**Schizosaccharomyces pombe sen1 Helicase sen1**

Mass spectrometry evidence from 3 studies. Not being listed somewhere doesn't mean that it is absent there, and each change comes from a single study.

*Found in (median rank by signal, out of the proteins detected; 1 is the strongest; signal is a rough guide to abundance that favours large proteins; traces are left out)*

• cultured cells; rank 1700 of 3000 (2 studies, 1700 to 1800)

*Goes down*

• phosphate-free medium for 4 h vs before starvation [Schizosaccharomyces pombe whole-cell lysates]: 1.6x
• phosphate-free medium for 8 h vs before starvation [Schizosaccharomyces pombe whole-cell lysates]: 2.3x
• phosphate-free medium for 12 h vs before starvation [Schizosaccharomyces pombe whole-cell lysates]: 2.5x
• phosphate-free medium for 24 h vs before starvation [Schizosaccharomyces pombe whole-cell lysates]: 3x